# Yersinia pestis hisJ (Histidine-binding periplasmic protein of high-affinity histidine transport system)

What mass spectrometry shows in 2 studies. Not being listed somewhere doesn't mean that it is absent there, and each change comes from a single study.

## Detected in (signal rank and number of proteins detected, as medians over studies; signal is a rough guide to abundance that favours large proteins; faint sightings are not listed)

* flea proventriculus (Yersinia pestis with Xenopsylla cheopis) [rank 380 of 1300 (1 study)]

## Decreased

* hdfR deletion vs wild type, grown at 21 °C, in Yersinia pestis KIM10+ grown in LB broth at 21 °C to mid-exponential phase: 2.1-fold (n=5)
* hdfR deletion vs wild type, grown at 37 °C, in Yersinia pestis KIM10+ grown in LB broth at 37 °C to mid-exponential phase: 2.7-fold (n=5)